**Hdac2 Histone deacetylase 2, Rattus norvegicus**

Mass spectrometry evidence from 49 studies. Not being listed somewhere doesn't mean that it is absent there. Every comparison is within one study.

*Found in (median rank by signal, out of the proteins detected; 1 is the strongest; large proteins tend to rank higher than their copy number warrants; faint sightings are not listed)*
  R28 cells — rank 640 of 4200 (1 study)
  cultured neuronal cells — rank 930 of 6300 (1 study)
  INS-1E cells — rank 930 of 6300 (2 studies, 650 to 1200)
  thymus — rank 850 of 3800 (1 study)
  ovary — rank 680 of 2400 (1 study)
  heart primordium — rank 1200 of 7200 (1 study)
  oligodendrocyte precursor cells — rank 870 of 3400 (1 study)
  PC12 cells — rank 940 of 3700 (2 studies, 610 to 1300)
  primitive heart tube — rank 1400 of 7100 (1 study)
  bone marrow mesenchymal stromal cells — rank 1500 of 7300 (1 study)
  atrial cardiomyocytes — rank 1200 of 4400 (1 study)
  cortical neurons — rank 1100 of 3300 (2 studies, 880 to 1300)
  submandibular gland — rank 1300 of 4700 (1 study)
  cardiomyocyte-neuron co-culture — rank 1000 of 2500 (1 study)
  RCS cells — rank 1500 of 3400 (1 study)
  frontal cortex — rank 2000 of 5800 (2 studies, 1600 to 2400)
  medial amygdala — rank 1900 of 4500 (1 study)
  INS-1 cells — rank 2100 of 5000 (1 study)
  astrocytes — rank 1900 of 3700 (1 study)
  hippocampus — rank 2500 of 5600 (5 studies, 2400 to 3300)
  trigeminal ganglion — rank 2400 of 4800 (1 study)
  heart left ventricle — rank 2100 of 3300 (1 study)
  left atrium — rank 2800 of 5600 (1 study)
  lung — rank 3400 of 7600 (2 studies, 2900 to 3900)
  testis — rank 2900 of 5600 (1 study)
  left ventricle — rank 2900 of 5400 (1 study)
  heart — rank 2700 of 4600 (5 studies, 1300 to 2900)
  kidney — rank 3400 of 7300 (3 studies, 3300 to 5300)
  cardiomyocytes — rank 2700 of 4700 (2 studies, 1700 to 3800)
  right atrium — rank 3000 of 5700 (1 study)
  liver — rank 2700 of 4600 (3 studies, 2300 to 3700)
  brain — rank 2600 of 3900 (3 studies, 2100 to 3100)
  right ventricle — rank 3100 of 5300 (1 study)
  spermatids — rank 2800 of 4200 (1 study)
  spermatocytes — rank 3000 of 4300 (1 study)
  neurointermediate lobe of pituitary — rank 4000 of 7400 (2 studies, 2800 to 5200)

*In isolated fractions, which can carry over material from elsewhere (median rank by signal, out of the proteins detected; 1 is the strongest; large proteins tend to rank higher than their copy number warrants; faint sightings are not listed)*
  INS-1E cells, nucleus — rank 240 of 9300 (1 study)
  forebrain, nucleus — rank 150 of 850 (1 study)
  INS-1E cells, membranes — rank 500 of 9300 (1 study)
  INS-1E cells, cytoplasm — rank 1500 of 6800 (1 study)

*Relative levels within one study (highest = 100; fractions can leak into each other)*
  fractions of INS-1E cells: nucleus 100, membranes 25, whole 18, cytoplasm 8

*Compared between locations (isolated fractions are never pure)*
  cytoplasm vs total lysate [Rattus norvegicus INS-1E cells]: 3× lower (n=3)
  nucleus vs total lysate [Rattus norvegicus INS-1E cells]: 5.1× higher (n=3)

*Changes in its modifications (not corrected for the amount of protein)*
  S452 phosphorylation (B1WBY8): myocardial hypertrophy and fibrosis model vs control [rat cardiac cells in an in vitro model of myocardial hypertrophy and fibrosis]: 2× lower (n=3)